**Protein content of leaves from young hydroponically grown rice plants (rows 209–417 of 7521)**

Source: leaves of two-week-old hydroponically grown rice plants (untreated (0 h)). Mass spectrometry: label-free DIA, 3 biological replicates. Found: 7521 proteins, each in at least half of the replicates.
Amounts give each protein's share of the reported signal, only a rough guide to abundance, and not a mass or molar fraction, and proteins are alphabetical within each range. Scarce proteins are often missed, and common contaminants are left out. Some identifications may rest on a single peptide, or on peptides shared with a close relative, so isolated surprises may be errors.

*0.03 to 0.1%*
{"symbol": "ACBP1", "protein": "Acyl-CoA-binding domain-containing protein 1"}
{"symbol": "ACLA-1", "protein": "ATP-citrate synthase subunit alpha chain protein 1"}
{"symbol": "ACLB-1", "protein": "ATP-citrate synthase beta chain protein 1"}
{"symbol": "ADK-B", "protein": "Adenylate kinase 4"}
{"symbol": "AGD2", "protein": "Probable LL-diaminopimelate aminotransferase, chloroplastic"}
{"symbol": "AGPS2", "protein": "Glucose-1-phosphate adenylyltransferase small subunit 2, chloroplastic/amyloplastic/cytosolic"}
{"symbol": "AOC", "protein": "Allene oxide cyclase, chloroplastic"}
{"symbol": "AP25", "protein": "Aspartyl protease 25"}
{"symbol": "APX2", "protein": "L-ascorbate peroxidase 2, cytosolic"}
{"symbol": "AT9", "protein": "Acyl transferase 9"}
{"symbol": "atpE", "protein": "ATP synthase epsilon chain, chloroplastic"}
{"symbol": "atpF", "protein": "ATP synthase subunit b, chloroplastic"}
{"symbol": "BIP1", "protein": "Heat shock 70 kDa protein BIP1"}
{"symbol": "CAM1-1", "protein": "Calmodulin-1"}
{"symbol": "CAM2", "protein": "Calmodulin-2"}
{"symbol": "CC-1", "protein": "Cytochrome c"}
{"symbol": "Cht4", "protein": "Chitinase 4"}
{"symbol": "Cht8", "protein": "Chitinase 8"}
{"symbol": "CRO1", "protein": "Calreticulin"}
{"symbol": "ENO1", "protein": "Enolase"}
{"symbol": "FBA1", "protein": "Fructose-bisphosphate aldolase 1, cytoplasmic"}
{"symbol": "FTSH1", "protein": "ATP-dependent zinc metalloprotease FTSH 1, chloroplastic"}
{"symbol": "FTSH2", "protein": "ATP-dependent zinc metalloprotease FTSH 2, chloroplastic"}
{"symbol": "FTSH5", "protein": "ATP-dependent zinc metalloprotease FTSH 5, mitochondrial"}
{"symbol": "GAPC1", "protein": "Glyceraldehyde-3-phosphate dehydrogenase 1, cytosolic"}
{"symbol": "GLN1-1", "protein": "Glutamine synthetase cytosolic isozyme 1-1"}
{"symbol": "GME-1", "protein": "GDP-mannose 3,5-epimerase 1"}
{"symbol": "GME-2", "protein": "GDP-mannose 3,5-epimerase 2"}
{"symbol": "GSA", "protein": "Glutamate-1-semialdehyde 2,1-aminomutase, chloroplastic"}
{"symbol": "H2B.8", "protein": "Histone H2B.8"}
{"symbol": "LFNR2", "protein": "Ferredoxin--NADP reductase, leaf isozyme 2, chloroplastic"}
{"symbol": "LOC_Os11g11550", "protein": "NB-ARC domain, putative"}
{"symbol": "LTP2-A", "protein": "Non-specific lipid-transfer protein 2A"}
{"symbol": "LTPL1", "protein": "Non-specific lipid transfer protein-like 1"}
{"symbol": "MDAR3", "protein": "Monodehydroascorbate reductase 3, cytosolic"}
{"symbol": "MDAR4", "protein": "Monodehydroascorbate reductase 4, cytosolic"}
{"symbol": "MSP1", "protein": "Leucine-rich repeat receptor protein kinase MSP1"}
{"symbol": "MSRA4", "protein": "Peptide methionine sulfoxide reductase A4, chloroplastic"}
{"symbol": "OJ1020_C02.12", "protein": "Glycine-rich protein 2"}
{"symbol": "OJ1027_G06.23", "protein": "40S ribosomal protein S12"}
{"symbol": "OJ1077_E05.15-1", "protein": "Fiber protein Fb15"}
{"symbol": "OJ1119_A01.23-1", "protein": "Large ribosomal subunit protein bL9c"}
{"symbol": "OJ1226_A12.17", "protein": "Oligomycin sensitivity conferral protein"}
{"symbol": "OJ1343_D04.115", "protein": "Os07g0663800 protein"}
{"symbol": "OJ1484_G09.129-1", "protein": "phosphoenolpyruvate carboxylase"}
{"symbol": "OJ1714_H10.115", "protein": "Os07g0159800 protein"}
{"symbol": "OJ1714_H10.152", "protein": "Cell death associated protein"}
{"symbol": "orf25", "protein": "ATP synthase protein MI25"}
{"symbol": "Os01g0124000", "protein": "Os01g0124000 protein"}
{"symbol": "Os01g0180800", "protein": "Heat shock protein"}
{"symbol": "Os01g0191200", "protein": "Acid phosphatase"}
{"symbol": "Os01g0210500", "protein": "Heme binding protein 2"}
{"symbol": "Os01g0238500", "protein": "aminodeoxychorismate lyase"}
{"symbol": "Os01g0327400", "protein": "Peroxidase"}
{"symbol": "Os01g0328700", "protein": "Dihydrolipoyl dehydrogenase"}
{"symbol": "Os01g0372700", "protein": "asparagine--tRNA ligase"}
{"symbol": "Os01g0615050", "protein": "Os01g0615050 protein"}
{"symbol": "Os01g0615200", "protein": "10-deacetylbaccatin III-10-O-acetyl transferase-like"}
{"symbol": "Os01g0649100", "protein": "Malate dehydrogenase"}
{"symbol": "Os01g0654500", "protein": "Isocitrate dehydrogenase"}
{"symbol": "Os01g0659200", "protein": "H+-exporting ATPase"}
{"symbol": "Os01g0723400", "protein": "Malic enzyme"}
{"symbol": "Os01g0760600", "protein": "Aspartate aminotransferase, cytoplasmic"}
{"symbol": "Os01g0784800", "protein": "NAD(P)H dehydrogenase (quinone)"}
{"symbol": "Os01g0805300", "protein": "Os01g0805300 protein"}
{"symbol": "Os01g0944700", "protein": "Endo-1,3-beta-glucanase"}
{"symbol": "Os02g0117700", "protein": "UTP--glucose-1-phosphate uridylyltransferase"}
{"symbol": "Os02g0218200", "protein": "Aminopeptidase M1-A"}
{"symbol": "Os02g0220500", "protein": "Elongation factor 1-gamma 2"}
{"symbol": "Os02g0220600", "protein": "Elongation factor 1-gamma 1"}
{"symbol": "Os02g0328300", "protein": "Fruit protein"}
{"symbol": "Os02g0469600", "protein": "Cysteine proteinase 1"}
{"symbol": "Os02g0478600", "protein": "Small ribosomal subunit protein uS8c"}
{"symbol": "Os02g0534800", "protein": "30S ribosomal protein S11, chloroplastic"}
{"symbol": "Os02g0581100", "protein": "Os02g0581100 protein"}
{"symbol": "Os02g0591700", "protein": "60S ribosomal protein L6"}
{"symbol": "Os02g0621700", "protein": "Succinate--CoA ligase [ADP-forming] subunit beta, mitochondrial"}
{"symbol": "Os02g0774300", "protein": "DnaK-type molecular chaperone"}
{"symbol": "Os02g0793700", "protein": "Cytochrome b5 domain-containing protein-like"}
{"symbol": "Os02g0797500", "protein": "Aspartate aminotransferase"}
{"symbol": "Os02g0815500", "protein": "Alcohol dehydrogenase class-3"}
{"symbol": "Os03g0122200", "protein": "Os03g0122200 protein"}
{"symbol": "Os03g0135100", "protein": "glutathione transferase"}
{"symbol": "Os03g0135300", "protein": "glutathione transferase"}
{"symbol": "Os03g0154700", "protein": "30S ribosomal protein S4, chloroplastic"}
{"symbol": "Os03g0189600", "protein": "alcohol dehydrogenase"}
{"symbol": "Os03g0278900", "protein": "Os03g0278900 protein"}
{"symbol": "Os03g0343500", "protein": "Large ribosomal subunit protein eL22"}
{"symbol": "Os03g0390400", "protein": "Cytochrome c oxidase subunit 6b-1"}
{"symbol": "Os03g0577000", "protein": "30S ribosomal protein S3, chloroplastic"}
{"symbol": "Os03g0655700", "protein": "3-isopropylmalate dehydrogenase"}
{"symbol": "Os03g0663400", "protein": "Antifungal thaumatin-like protein"}
{"symbol": "Os03g0776000", "protein": "Glucose-6-phosphate isomerase, cytosolic A"}
{"symbol": "Os03g0815200", "protein": "Probable methylenetetrahydrofolate reductase (NADH)"}
{"symbol": "Os04g0402100", "protein": "OSJNBb0012E08.10 protein"}
{"symbol": "Os04g0414700", "protein": "OJ991214_12.3 protein"}
{"symbol": "Os04g0435700", "protein": "OSJNBa0006B20.1 protein"}
{"symbol": "Os04g0515300", "protein": "OSJNBb0070J16.13 protein"}
{"symbol": "Os04g0518100", "protein": "Phenylalanine ammonia-lyase"}
{"symbol": "Os04g0556300", "protein": "Glutathione peroxidase"}
{"symbol": "Os04g0598200", "protein": "Os04g0598200 protein"}
{"symbol": "Os04g0636700", "protein": "Os04g0636700 protein"}
{"symbol": "Os04g0640700", "protein": "OSJNBb0079B02.3 protein"}
{"symbol": "Os04g0650800", "protein": "D-3-phosphoglycerate dehydrogenase"}
{"symbol": "Os04g0656100", "protein": "Plasma membrane ATPase"}
{"symbol": "Os04g0677500", "protein": "Pyruvate kinase"}
{"symbol": "Os05g0110100", "protein": "Os05g0110100 protein"}
{"symbol": "Os05g0274900", "protein": "Ribosomal protein L15"}
{"symbol": "Os05g0291700", "protein": "Os05g0291700 protein"}
{"symbol": "Os05g0395000", "protein": "Os05g0395000 protein"}
{"symbol": "Os05g0401100", "protein": "UPF0603 protein Os05g0401100, chloroplastic"}
{"symbol": "Os05g0441500", "protein": "Os05g0441500 protein"}
{"symbol": "Os05g0477300", "protein": "40S ribosomal protein S26"}
{"symbol": "Os05g0482700", "protein": "phosphoglycerate mutase (2,3-diphosphoglycerate-independent)"}
{"symbol": "Os05g0501300", "protein": "NAD(P)H dehydrogenase (quinone)"}
{"symbol": "Os06g0103500", "protein": "Acyl-coenzyme A oxidase"}
{"symbol": "Os06g0178100", "protein": "Iron/ascorbate-dependent oxidoreductase"}
{"symbol": "Os06g0270900", "protein": "Aldehyde dehydrogenase ALDH2b"}
{"symbol": "Os06g0486800", "protein": "Formate dehydrogenase 1, mitochondrial"}
{"symbol": "Os06g0568200", "protein": "Vacuolar proton pump subunit B"}
{"symbol": "Os07g0188800", "protein": "methylmalonate-semialdehyde dehydrogenase (CoA acylating)"}
{"symbol": "Os07g0467200", "protein": "Os07g0467200 protein"}
{"symbol": "Os07g0570700", "protein": "Ribosome-recycling factor, chloroplastic"}
{"symbol": "Os07g0577700", "protein": "Succinate--CoA ligase [ADP-forming] subunit alpha, mitochondrial"}
{"symbol": "Os08g0116500", "protein": "Acidic ribosomal protein P1a"}
{"symbol": "Os08g0242700", "protein": "ACT domain-containing protein DS12, chloroplastic"}
{"symbol": "Os08g0434100", "protein": "Os08g0434100 protein"}
{"symbol": "Os08g0478200", "protein": "ATP synthase subunit d, mitochondrial"}
{"symbol": "Os08g0531000", "protein": "Purple acid phosphatase"}
{"symbol": "Os08g0545200", "protein": "Os08g0545200 protein"}
{"symbol": "Os08g0549300", "protein": "Acyl carrier protein"}
{"symbol": "Os08g0566600", "protein": "Os08g0566600 protein"}
{"symbol": "Os09g0467200", "protein": "glutathione transferase"}
{"symbol": "Os09g0565200", "protein": "Nucleic acid-binding protein"}
{"symbol": "Os10g0330000", "protein": "Os10g0330000 protein"}
{"symbol": "Os10g0457600", "protein": "acetyl-CoA C-acyltransferase"}
{"symbol": "Os10g0462900", "protein": "Mitochondrial chaperonin-60"}
{"symbol": "Os10g0492300", "protein": "Os10g0492300 protein"}
{"symbol": "Os11g0116400", "protein": "Os11g0116400 protein"}
{"symbol": "Os11g0521500", "protein": "Acyl carrier protein"}
{"symbol": "Os11g0525600", "protein": "Alpha-mannosidase"}
{"symbol": "Os12g0420200", "protein": "Os12g0420200 protein"}
{"symbol": "Os12g0437800", "protein": "Os12g0437800 protein"}
{"symbol": "Os12g0530000", "protein": "Probable histone H2AXb"}
{"symbol": "Os12g0548300", "protein": "nucleoside-diphosphate kinase"}
{"symbol": "Os12g0552500", "protein": "Os12g0552500 protein"}
{"symbol": "Os12g0567700", "protein": "Os12g0567700 protein"}
{"symbol": "Os12g0569300", "protein": "Os12g0569300 protein"}
{"symbol": "Os12g0638700", "protein": "Plasma membrane ATPase"}
{"symbol": "OSJNBa0036B21.4", "protein": "OSJNBa0006M15.20 protein"}
{"symbol": "OSJNBa0062E01.2", "protein": "L-ascorbate oxidase"}
{"symbol": "OSJNBa0094F01.1", "protein": "Ribosomal protein S15"}
{"symbol": "OSJNBb0015I11.25", "protein": "glutathione transferase"}
{"symbol": "OsJ_02950", "protein": "FAS1 domain-containing protein"}
{"symbol": "OsJ_06256", "protein": "lactoylglutathione lyase"}
{"symbol": "OsJ_07113", "protein": "L-ascorbate peroxidase"}
{"symbol": "OsJ_07677", "protein": "C2 domain-containing protein"}
{"symbol": "OsJ_09668", "protein": "Small ribosomal subunit protein uS2"}
{"symbol": "OsJ_09894", "protein": "mitochondrial processing peptidase"}
{"symbol": "OsJ_19323", "protein": "Hyaluronan/mRNA-binding protein domain-containing protein"}
{"symbol": "OsJ_19338", "protein": "Bifunctional inhibitor/plant lipid transfer protein/seed storage helical domain-containing protein"}
{"symbol": "OsJ_19628", "protein": "Acetohydroxy-acid reductoisomerase"}
{"symbol": "OsJ_20444", "protein": "thioredoxin-dependent peroxiredoxin"}
{"symbol": "OsJ_21855", "protein": "3-hydroxyisobutyryl-CoA hydrolase"}
{"symbol": "OsJ_21958", "protein": "Glycine cleavage system P protein"}
{"symbol": "OsJ_26511", "protein": "Uncharacterized protein"}
{"symbol": "OsJ_29732", "protein": "Histidine kinase/HSP90-like ATPase domain-containing protein"}
{"symbol": "OsJ_36306", "protein": "Phenylalanine ammonia-lyase"}
{"symbol": "OsJ_36351", "protein": "Acyl carrier protein"}
{"symbol": "OsJ_36559", "protein": "Uncharacterized protein"}
{"symbol": "P0017B12.8-1", "protein": "H(+)-exporting diphosphatase"}
{"symbol": "P0518F01.17-2", "protein": "Chlorophyll a-b binding protein, chloroplastic"}
{"symbol": "P0524G08.116", "protein": "10 kDa chaperonin"}
{"symbol": "P0528E04.36-1", "protein": "Chaperonin 21"}
{"symbol": "P0575F10.14", "protein": "NADPH-dependent mannose 6-phosphate reductase"}
{"symbol": "P0625E02.119", "protein": "Xylose isomerase"}
{"symbol": "PAE1", "protein": "Proteasome subunit alpha type-5"}
{"symbol": "PAL", "protein": "Phenylalanine ammonia-lyase"}
{"symbol": "PDIL1-1", "protein": "Protein disulfide isomerase-like 1-1"}
{"symbol": "PDIL1-5", "protein": "Protein disulfide isomerase-like 1-5"}
{"symbol": "PDIL2-1", "protein": "Protein disulfide isomerase-like 2-1"}
{"symbol": "petB", "protein": "Cytochrome b6"}
{"symbol": "petD", "protein": "Cytochrome b6-f complex subunit 4"}
{"symbol": "PIP1-1", "protein": "Aquaporin PIP1-1"}
{"symbol": "PRXIIE-2", "protein": "Peroxiredoxin-2E-2, chloroplastic"}
{"symbol": "psbD", "protein": "Photosystem II D2 protein"}
{"symbol": "Q6K9V2", "protein": "acetyl-CoA C-acyltransferase"}
{"symbol": "R40C1", "protein": "Ricin B-like lectin R40C1"}
{"symbol": "RAF1", "protein": "Rubisco accumulation factor 1, chloroplastic"}
{"symbol": "RGA5", "protein": "Disease resistance protein RGA5"}
{"symbol": "RIC2", "protein": "Ras-related protein RIC2"}
{"symbol": "ROMT-15", "protein": "Tricin synthase 1"}
{"symbol": "RPL10A", "protein": "Large ribosomal subunit protein uL1"}
{"symbol": "RPL11", "protein": "Large ribosomal subunit protein uL5"}
{"symbol": "RPS4", "protein": "Small ribosomal subunit protein eS4"}
{"symbol": "RPS8", "protein": "Small ribosomal subunit protein eS8"}
{"symbol": "SODCP", "protein": "Superoxide dismutase [Cu-Zn], chloroplastic"}
{"symbol": "TBP1", "protein": "26S proteasome regulatory subunit 6A homolog"}
{"symbol": "TCTP", "protein": "Translationally-controlled tumor protein homolog"}
{"symbol": "THI1", "protein": "Thiamine thiazole synthase, chloroplastic"}
{"symbol": "TIP1-1", "protein": "Probable aquaporin TIP1-1"}
{"symbol": "TRXH", "protein": "Thioredoxin H1"}
{"symbol": "TUBB1", "protein": "Tubulin beta-1 chain"}
{"symbol": "TUBB3", "protein": "Tubulin beta-3 chain"}
{"symbol": "UAM1", "protein": "UDP-arabinopyranose mutase 1"}
{"symbol": "UGD4", "protein": "UDP-glucose 6-dehydrogenase 4"}
{"symbol": "UXS-2", "protein": "UDP-glucuronate decarboxylase"}
{"symbol": "VDAC1", "protein": "Mitochondrial outer membrane protein porin 1"}
{"symbol": "VDAC5", "protein": "Mitochondrial outer membrane protein porin 5"}